NFRKB Nuclear factor related to kappaB binding protein, Gallus gallus

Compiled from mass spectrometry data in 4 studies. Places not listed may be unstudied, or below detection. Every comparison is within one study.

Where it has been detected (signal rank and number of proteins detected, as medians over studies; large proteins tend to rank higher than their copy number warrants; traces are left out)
  chondrogenic micromass culture	no. 2000 of 5900 (1 study)
  DT40 cells	no. 2500 of 6100 (1 study)
  bursa of Fabricius (Gallus gallus with Reticuloendotheliosis virus)	no. 3400 of 5600 (1 study)

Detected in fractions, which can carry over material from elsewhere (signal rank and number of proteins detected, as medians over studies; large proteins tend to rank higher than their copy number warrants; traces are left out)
  DT40 cells, chromatin	no. 850 of 4200 (1 study)